== Bos taurus TUBA3 Tubulin alpha-3 chain [Q32KN8] ==

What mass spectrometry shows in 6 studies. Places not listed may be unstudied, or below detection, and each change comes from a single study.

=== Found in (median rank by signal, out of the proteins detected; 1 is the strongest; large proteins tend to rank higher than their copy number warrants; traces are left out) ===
sperm: #4 of 2100 (2 studies, 4 to 5)
corpus luteum: #280 of 1700 (1 study)
anterior pituitary: #480 of 3800 (1 study)
testis: #1500 of 4400 (1 study)

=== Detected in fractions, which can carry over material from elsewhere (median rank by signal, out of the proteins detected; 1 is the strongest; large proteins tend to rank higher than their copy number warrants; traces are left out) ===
seminal plasma, extracellular vesicles: #77 of 1800 (1 study)
uterine fluid, extracellular vesicles: #210 of 2100 (1 study)